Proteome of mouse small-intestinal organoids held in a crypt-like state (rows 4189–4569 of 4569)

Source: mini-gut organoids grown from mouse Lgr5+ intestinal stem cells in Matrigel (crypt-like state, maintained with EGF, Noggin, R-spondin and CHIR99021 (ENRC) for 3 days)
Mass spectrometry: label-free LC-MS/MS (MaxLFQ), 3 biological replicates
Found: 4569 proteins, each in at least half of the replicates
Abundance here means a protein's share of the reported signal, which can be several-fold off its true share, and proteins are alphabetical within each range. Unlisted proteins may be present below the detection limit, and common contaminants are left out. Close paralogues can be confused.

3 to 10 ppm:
Gene,Description
Abcc2,ATP-binding cassette sub-family C member 2
Acp3,Prostatic acid phosphatase
Adipor2,Adiponectin receptor protein 2
Chtf18,Chromosome transmission fidelity protein 18 homolog
Dmap1,DNA methyltransferase 1-associated protein 1
Fosl2,Fos-related antigen 2
Gca,Grancalcin
Itprid2,Protein ITPRID2
Itsn2,Intersectin-2
Med24,Mediator of RNA polymerase II transcription subunit 24
Mrpl34,Large ribosomal subunit protein bL34m
Nol4l,Nucleolar protein 4-like
Saal1,Protein SAAL1
Tmem160,Transmembrane protein 160

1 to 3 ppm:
Gene,Protein
Aasdhppt,L-aminoadipate-semialdehyde dehydrogenase-phosphopantetheinyl transferase
Abat,"4-aminobutyrate aminotransferase, mitochondrial"
Abhd3,Phospholipase ABHD3
Acaa1b,"3-ketoacyl-CoA thiolase B, peroxisomal"
Acap2,"Arf-GAP with coiled-coil, ANK repeat and PH domain-containing protein 2"
Actr5,Actin-related protein 5
Actr8,Actin-related protein 8
Adam17,Disintegrin and metalloproteinase domain-containing protein 17
Agmo,Alkylglycerol monooxygenase
Aktip,AKT-interacting protein
Alg14,UDP-N-acetylglucosamine transferase subunit ALG14
Amfr,E3 ubiquitin-protein ligase AMFR
Ampd3,AMP deaminase 3
Anapc2,Anaphase-promoting complex subunit 2
Ano10,Anoctamin-10
Antkmt,Adenine nucleotide translocase lysine N-methyltransferase
Aoc1,Diamine oxidase [copper-containing]
Arfrp1,ADP-ribosylation factor-related protein 1
Arhgap21,Rho GTPase-activating protein 21
Arhgef12,Rho guanine nucleotide exchange factor 12
Ascc1,Activating signal cointegrator 1 complex subunit 1
Atg3,Ubiquitin-like-conjugating enzyme ATG3
Atg4b,Cysteine protease ATG4B
Bag3,BAG family molecular chaperone regulator 3
Bcas1,Breast carcinoma-amplified sequence 1 homolog
Bckdha,"2-oxoisovalerate dehydrogenase subunit alpha, mitochondrial"
Bcl2l15,Bcl-2-like protein 15
Birc5,Baculoviral IAP repeat-containing protein 5
Bles03,UPF0696 protein C11orf68 homolog
Bpgm,Bisphosphoglycerate mutase
Btd,Biotinidase
C2cd2l,Phospholipid transfer protein C2CD2L
Cactin,Splicing factor Cactin
Capn7,Calpain-7
Capn9,Calpain-9
Casp9,Caspase-9
Cc2d1a,Coiled-coil and C2 domain-containing protein 1A
Ccdc167,Coiled-coil domain-containing protein 167
Ccl25,C-C motif chemokine 25
Cdc20,Cell division cycle protein 20 homolog
Cdc27,Cell division cycle protein 27 homolog
Cdk13,Cyclin-dependent kinase 13
Cdkn1b,Cyclin-dependent kinase inhibitor 1B
Cds1,Phosphatidate cytidylyltransferase 1
Cep170b,Centrosomal protein of 170 kDa protein B
Ces1d,Carboxylesterase 1D
Chek1,Serine/threonine-protein kinase Chk1
Chka,Choline kinase alpha
Chkb,Choline/ethanolamine kinase
Ciao2a,Cytosolic iron-sulfur assembly component 2A
Cip2a,Protein CIP2A
Clic5,Chloride intracellular channel protein 5
Clk3,Dual specificity protein kinase CLK3
Clrn3,Clarin-3
Cnot7,CCR4-NOT transcription complex subunit 7
Coil,Coilin
Commd5,COMM domain-containing protein 5
Commd8,COMM domain-containing protein 8
Coq8a,"Atypical kinase COQ8A, mitochondrial"
Cpe,Carboxypeptidase E
Crat,Carnitine O-acetyltransferase
Creg1,Protein CREG1
Ctdp1,RNA polymerase II subunit A C-terminal domain phosphatase
Ctss,Cathepsin S
Cutc,Copper homeostasis protein cutC homolog
Cyp2b19,Cytochrome P450 2B19
Cyp4f3,Cytochrome P450 4F3
Cyp4v2,Cytochrome P450 4V2
Dapk3,Death-associated protein kinase 3
Daxx,Death domain-associated protein 6
Dctn6,Dynactin subunit 6
Ddhd2,Triacylglycerol hydrolase DDHD2
Ddx55,ATP-dependent RNA helicase DDX55
Dennd2d,DENN domain-containing protein 2D
Dhx32,Putative pre-mRNA-splicing factor ATP-dependent RNA helicase DHX32
Dhx33,ATP-dependent RNA helicase DHX33
Dhx8,ATP-dependent RNA helicase DHX8
Diaph3,Protein diaphanous homolog 3
Dmac2l,"ATP synthase subunit s, mitochondrial"
Dnajc1,DnaJ homolog subfamily C member 1
Dnajc21,DnaJ homolog subfamily C member 21
Dpp9,Dipeptidyl peptidase 9
Dpysl3,Dihydropyrimidinase-related protein 3
Dvl2/Dvl3,Segment polarity protein dishevelled homolog DVL-2
Dyrk1b/Dyrk1a,Dual specificity tyrosine-phosphorylation-regulated kinase 1B
Eef1akmt2,EEF1A lysine methyltransferase 2
Ehf,ETS homologous factor
Elp6,Elongator complex protein 6
Eml3,Echinoderm microtubule-associated protein-like 3
Endog,"Endonuclease G, mitochondrial"
Entpd7,Ectonucleoside triphosphate diphosphohydrolase 7
Ep400,E1A-binding protein p400
Erbb2/Erbb4,Receptor tyrosine-protein kinase erbB-2
Ergic2,Endoplasmic reticulum-Golgi intermediate compartment protein 2
Exog,"Nuclease EXOG, mitochondrial"
Eya3,Protein phosphatase EYA3
Fahd2a,"Oxaloacetate tautomerase Fahd2a, mitochondrial"
Farp2,"FERM, ARHGEF and pleckstrin domain-containing protein 2"
Fbxo3,F-box only protein 3
Fgd4,"FYVE, RhoGEF and PH domain-containing protein 4"
Fhl3,Four and a half LIM domains protein 3
Flot1,Flotillin-1
Fmnl1,Formin-like protein 1
Foxa1/Foxa3,Hepatocyte nuclear factor 3-alpha
Fsd1l,FSD1-like protein
G6pc3,Glucose-6-phosphatase 3
Galns,N-acetylgalactosamine-6-sulfatase
Glce,D-glucuronyl C5-epimerase
Gm2a,Ganglioside GM2 activator
Gnpda1,Glucosamine-6-phosphate deaminase 1
Gpat3,Glycerol-3-phosphate acyltransferase 3
Gpr107,Protein GPR107
Gpr39,G-protein coupled receptor 39
Grcc10,Protein C10
Grk3/Grk2,G protein-coupled receptor kinase 3
Gstm6,Glutathione S-transferase Mu 6
Gxylt1,Glucoside xylosyltransferase 1
H2-Q10,"H-2 class I histocompatibility antigen, Q10 alpha chain"
Hacl1,2-hydroxyacyl-CoA lyase 1
Haus5,HAUS augmin-like complex subunit 5
Hebp1,Heme-binding protein 1
Hint3,Adenosine 5'-monophosphoramidase HINT3
Hmbox1,Homeobox-containing protein 1
Hscb,Iron-sulfur cluster co-chaperone protein HscB
Ikbkg,NF-kappa-B essential modulator
Irgq,Immunity-related GTPase family Q protein
Itpk1,Inositol-tetrakisphosphate 1-kinase
Kdm4a,Lysine-specific demethylase 4A
Kif20b,Kinesin-like protein KIF20B
Kif21a/Kif21b,Kinesin-like protein KIF21A
Ksr1,Kinase suppressor of Ras 1
Kyat1,Kynurenine--oxoglutarate transaminase 1
Lactb,"Serine beta-lactamase-like protein LACTB, mitochondrial"
Lama2,Laminin subunit alpha-2
Lamtor2,Ragulator complex protein LAMTOR2
Lancl1,Glutathione S-transferase LANCL1
Lemd2,LEM domain-containing protein 2
Lgals8,Galectin-8
Lgalsl,Galectin-related protein
Lmtk2,Serine/threonine-protein kinase LMTK2
Lrch4,Leucine-rich repeat and calponin homology domain-containing protein 4
Lrig1,Leucine-rich repeats and immunoglobulin-like domains protein 1
Lztfl1,Leucine zipper transcription factor-like protein 1
Lzts2,Leucine zipper putative tumor suppressor 2
Man2c1,Alpha-mannosidase 2C1
Map3k2,Mitogen-activated protein kinase kinase kinase 2
Mapk8,Mitogen-activated protein kinase 8
Mau2,MAU2 chromatid cohesion factor homolog
Mbd1,Methyl-CpG-binding domain protein 1
Mbd3,Methyl-CpG-binding domain protein 3
Mbnl3,Muscleblind-like protein 3
Mbp,Myelin basic protein
Mcrip1,Mapk-regulated corepressor-interacting protein 1
Mecp2,Methyl-CpG-binding protein 2
Med12,Mediator of RNA polymerase II transcription subunit 12
Med18,Mediator of RNA polymerase II transcription subunit 18
Med28,Mediator of RNA polymerase II transcription subunit 28
Men1,Menin
Mep1b,Meprin A subunit beta
Mettl15,12S rRNA N(4)-cytidine methyltransferase METTL15
Mettl2,tRNA N(3)-cytidine methyltransferase METTL2
Mfn2,Mitofusin-2
Mgat1,"Alpha-1,3-mannosyl-glycoprotein 2-beta-N-acetylglucosaminyltransferase"
Mgat3,"Beta-1,4-mannosyl-glycoprotein 4-beta-N-acetylglucosaminyltransferase"
Mgat5,"Alpha-1,6-mannosylglycoprotein 6-beta-N-acetylglucosaminyltransferase A"
Mical2,[F-actin]-monooxygenase MICAL2
Mlf2,Myeloid leukemia factor 2
Mlx,Max-like protein X
Mocs2,Molybdopterin synthase catalytic subunit
Mpg,DNA-3-methyladenine glycosylase
Mrm3,"rRNA methyltransferase 3, mitochondrial"
Msln,Mesothelin
Mtch1,Mitochondrial carrier homolog 1
Mterf2,"Transcription termination factor 2, mitochondrial"
Mtmr12,Myotubularin-related protein 12
Naaa,N-acylethanolamine-hydrolyzing acid amidase
Nacc1,Nucleus accumbens-associated protein 1
Nadk,NAD kinase
Nags,"N-acetylglutamate synthase, mitochondrial"
Naip2,Baculoviral IAP repeat-containing protein 1b
Ncapd3,Condensin-2 complex subunit D3
Ncapg2,Condensin-2 complex subunit G2
Nepro,Nucleolus and neural progenitor protein
Nhlrc3,NHL repeat-containing protein 3
Nmi,N-myc-interactor
Npc1l1,NPC1-like intracellular cholesterol transporter 1
Nsd2,Histone-lysine N-methyltransferase NSD2
Nudt12,NAD-capped RNA hydrolase NUDT12
Nudt14,Uridine diphosphate glucose pyrophosphatase NUDT14
Optn,Optineurin
Osbpl8,Oxysterol-binding protein-related protein 8
Ovca2,Esterase OVCA2
Pag1,Phosphoprotein associated with glycosphingolipid-enriched microdomains 1
Pbld2,Phenazine biosynthesis-like domain-containing protein 2
Pdcd2,Programmed cell death protein 2
Pde5a,"cGMP-specific 3',5'-cyclic phosphodiesterase"
Pdpr,"Pyruvate dehydrogenase phosphatase regulatory subunit, mitochondrial"
Pex10,Peroxisome biogenesis factor 10
Pex5,Peroxisomal targeting signal 1 receptor
Pfkfb4,"6-phosphofructo-2-kinase/fructose-2,6-bisphosphatase 4"
Pi4kb,Phosphatidylinositol 4-kinase beta
Pigo,"GPI ethanolamine phosphate transferase 3, catalytic subunit"
Pigw,Glucosaminyl-phosphatidylinositol-acyltransferase PIGW
Pigx,"GPI alpha-1,4-mannosyltransferase I, stabilizing subunit"
Pik3c3,Phosphatidylinositol 3-kinase catalytic subunit type 3
Pip4k2b/Pip4k2a,Phosphatidylinositol 5-phosphate 4-kinase type-2 beta
Plbd1,Phospholipase B-like 1
Plcd1,"1-phosphatidylinositol 4,5-bisphosphate phosphodiesterase delta-1"
Pm20d1,N-fatty-acyl-amino acid synthase/hydrolase PM20D1
Pnliprp2,Pancreatic lipase-related protein 2
Polr1d,DNA-directed RNA polymerases I and III subunit RPAC2
Polr1f,DNA-directed RNA polymerase I subunit RPA43
Polr2i,DNA-directed RNA polymerase II subunit RPB9
Pop4,Ribonuclease P protein subunit p29
Ppp1r13b/Tp53bp2,Apoptosis-stimulating of p53 protein 1
Ppp1r13l,RelA-associated inhibitor
Ppp1r21,Protein phosphatase 1 regulatory subunit 21
Prcp,Lysosomal Pro-X carboxypeptidase
Prkaa2,5'-AMP-activated protein kinase catalytic subunit alpha-2
Prkdc,DNA-dependent protein kinase catalytic subunit
Ptpn12,Tyrosine-protein phosphatase non-receptor type 12
Pttg1ip,Pituitary tumor-transforming gene 1 protein-interacting protein
Pwwp3a,PWWP domain-containing DNA repair factor 3A
Q3TQI7,Splicing factor C9orf78 homolog
Q3U6N9,UPF0488 protein C8orf33 homolog
Q6PIU9,Uncharacterized protein FLJ45252 homolog
Qrsl1,"Glutamyl-tRNA(Gln) amidotransferase subunit A, mitochondrial"
R3hcc1/Cyp2w1,R3H and coiled-coil domain-containing protein 1
Rab27a,Ras-related protein Rab-27A
Rab4b,Ras-related protein Rab-4B
Rabgap1l,Rab GTPase-activating protein 1-like
Rbpms,RNA-binding protein with multiple splicing
Retreg2,Reticulophagy regulator 2
Rigi,Antiviral innate immune response receptor RIG-I
Rint1,RAD50-interacting protein 1
Rnasel,2-5A-dependent ribonuclease
Rnf128,E3 ubiquitin-protein ligase RNF128
Rnf170,E3 ubiquitin-protein ligase RNF170
Rpp14,Ribonuclease P protein subunit p14
Rps6ka4,Ribosomal protein S6 kinase alpha-4
Rps6ka5,Ribosomal protein S6 kinase alpha-5
Rufy3,Protein RUFY3
Saraf,Store-operated calcium entry-associated regulatory factor
Scg2,Secretogranin-2
Sec16b,Protein transport protein Sec16B
Sec22a,Vesicle-trafficking protein SEC22a
Selenos,Selenoprotein S
Sema4g,Semaphorin-4G
Sfswap,"Splicing factor, suppressor of white-apricot homolog"
Sh3bp4,SH3 domain-binding protein 4
Sh3d19,SH3 domain-containing protein 19
Sh3gl2,Endophilin-A1
Shpk,Sedoheptulokinase
Shroom3,Protein Shroom3
Slain2,SLAIN motif-containing protein 2
Slc12a6/Slc12a4/Slc12a5,Solute carrier family 12 member 6
Slc2a2,"Solute carrier family 2, facilitated glucose transporter member 2"
Slc46a1,Proton-coupled folate transporter
Slc7a6os,Probable RNA polymerase II nuclear localization protein SLC7A6OS
Slu7,Pre-mRNA-splicing factor SLU7
Slx9,Ribosome biogenesis protein SLX9 homolog
Smarcd1,SWI/SNF-related matrix-associated actin-dependent regulator of chromatin subfamily D member 1
Smc6,Structural maintenance of chromosomes protein 6
Smug1,Single-strand selective monofunctional uracil DNA glycosylase
Snapin,SNARE-associated protein Snapin
Snrnp27,U4/U6.U5 small nuclear ribonucleoprotein 27 kDa protein
Sorcs2,VPS10 domain-containing receptor SorCS2
Ss18,Protein SSXT
Ssbp3,Single-stranded DNA-binding protein 3
Stx6,Syntaxin-6
Sult2b1,Sulfotransferase 2B1
Sumf1,Formylglycine-generating enzyme
Synrg,Synergin gamma
Sytl2,Synaptotagmin-like protein 2
Tbp/Tbpl2,TATA-box-binding protein
Tcf12/Tcf4,Transcription factor 12
Tdg,G/T mismatch-specific thymine DNA glycosylase
Tdrd3,Tudor domain-containing protein 3
Terf2ip,Telomeric repeat-binding factor 2-interacting protein 1
Tex15,Testis-expressed protein 15
Thap11,THAP domain-containing protein 11
Timeless,Protein timeless homolog
Tinagl1,Tubulointerstitial nephritis antigen-like
Tm6sf2,Transmembrane 6 superfamily member 2
Tmem230,Transmembrane protein 230
Tmem253,Transmembrane protein 253
Tmf1,TATA element modulatory factor
Tmprss2,Transmembrane protease serine 2
Tmt1b,Thiol S-methyltransferase TMT1B
Tmub1,Transmembrane and ubiquitin-like domain-containing protein 1
Tp53rkb,EKC/KEOPS complex subunit Tp53rkb
Tprkb,EKC/KEOPS complex subunit Tprkb
Trappc13,Trafficking protein particle complex subunit 13
Ttc5,Tetratricopeptide repeat protein 5
Ttyh2,Protein tweety homolog 2
Tubb6,Tubulin beta-6 chain
Tubgcp3,Gamma-tubulin complex component 3
Tyw1,S-adenosyl-L-methionine-dependent tRNA 4-demethylwyosine synthase TYW1
Ube2o,(E3-independent) E2 ubiquitin-conjugating enzyme UBE2O
Ubr2,E3 ubiquitin-protein ligase UBR2
Upp1,Uridine phosphorylase 1
Urm1,Ubiquitin-related modifier 1
Usp34,Ubiquitin carboxyl-terminal hydrolase 34
Vdr,Vitamin D3 receptor
Vma21,Vacuolar ATPase assembly integral membrane protein Vma21
Vps16,Vacuolar protein sorting-associated protein 16 homolog
Vps33b,Vacuolar protein sorting-associated protein 33B
Vps37c,Vacuolar protein sorting-associated protein 37C
Wars2,"Tryptophan--tRNA ligase, mitochondrial"
Washc3,WASH complex subunit 3
Wdr45,WD repeat domain phosphoinositide-interacting protein 4
Wdr73,Integrator complex assembly factor WDR73
Wfs1,Wolframin
Ydjc,Carbohydrate deacetylase
Zcchc7,Zinc finger CCHC domain-containing protein 7
Zfand2b,AN1-type zinc finger protein 2B
Zfpm1,Zinc finger protein ZFPM1
Zfyve19,Abscission/NoCut checkpoint regulator
Zgpat,Zinc finger CCCH-type with G patch domain-containing protein
Zmat3,Zinc finger matrin-type protein 3
Zmym2,Zinc finger MYM-type protein 2
Znf148,Zinc finger protein 148
Znf800,Zinc finger protein 800
Zwilch,Protein zwilch homolog

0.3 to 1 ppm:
Symbol,Name
Abcg5,ATP-binding cassette sub-family G member 5
Acot4,Peroxisomal succinyl-coenzyme A thioesterase
Ankrd52,Serine/threonine-protein phosphatase 6 regulatory ankyrin repeat subunit C
Asah2,Neutral ceramidase
B3gnt7,"UDP-GlcNAc:betaGal beta-1,3-N-acetylglucosaminyltransferase 7"
Btnl1,Butyrophilin-like protein 1
Cideb,Lipid transferase CIDEB
Cmtm6,CKLF-like MARVEL transmembrane domain-containing protein 6
Cyp2d26,Cytochrome P450 2D26
Cyp3a11,Cytochrome P450 3A11
Cyp3a25,Cytochrome P450 3A25
Cyp4b1,Cytochrome P450 4B1
Cyp4f14,Leukotriene-B4 omega-hydroxylase 3
Dcaf11,DDB1- and CUL4-associated factor 11
Dhrs11,Dehydrogenase/reductase SDR family member 11
Dusp12,Dual specificity protein phosphatase 12
Enpep,Glutamyl aminopeptidase
Esrra/Esrrb,Steroid hormone receptor ERR1
Gda,Guanine deaminase
Glod5,Glyoxalase domain-containing protein 5
Hif1an,Hypoxia-inducible factor 1-alpha inhibitor
Khk,Ketohexokinase
Lipe,Hormone-sensitive lipase
Mapkapk3/Tssk3/Prkx/…,MAP kinase-activated protein kinase 3
Mospd1,Motile sperm domain-containing protein 1
Pan3,PAN2-PAN3 deadenylation complex subunit Pan3
Pcsk1,Neuroendocrine convertase 1
Pex11a,Peroxisomal membrane protein 11A
Pxmp4,Peroxisomal membrane protein 4
Reg1,Lithostathine-1
Scin,Scinderin
Slc26a6,Solute carrier family 26 member 6
Slc3a1,Amino acid transporter heavy chain SLC3A1
Smim24,Small integral membrane protein 24
Tm4sf20,Transmembrane 4 L6 family member 20
Tmem106b,Transmembrane protein 106B
Tmem135,Transmembrane protein 135
Trim14,Tripartite motif-containing protein 14
Ugt1a9/Ugt1a2,UDP-glucuronosyltransferase 1A9

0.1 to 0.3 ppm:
Gene name,Description
Ace2,Angiotensin-converting enzyme 2
Iyd,Iodotyrosine deiodinase 1
Rdh7,Retinol dehydrogenase 7

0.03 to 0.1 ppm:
Gene,Description
Cyp2c40,Cytochrome P450 2C40